**SPAC227.10 – Probable prefoldin subunit 2, Schizosaccharomyces pombe**

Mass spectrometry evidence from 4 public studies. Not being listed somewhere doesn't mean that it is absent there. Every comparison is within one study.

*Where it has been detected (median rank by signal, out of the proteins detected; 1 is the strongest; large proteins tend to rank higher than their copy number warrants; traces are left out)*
- cultured cells [no. 1500 of 2400 (3 studies, 870 to 1500)]

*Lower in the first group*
- thiamine (6 h, slp1 repression) vs 0 h — fission yeast p41-nmt1:slp1 cells grown in EMM — 1.5-fold (n=4)
- phosphate-free medium for 24 h vs before starvation — Schizosaccharomyces pombe whole-cell lysates — 1.3-fold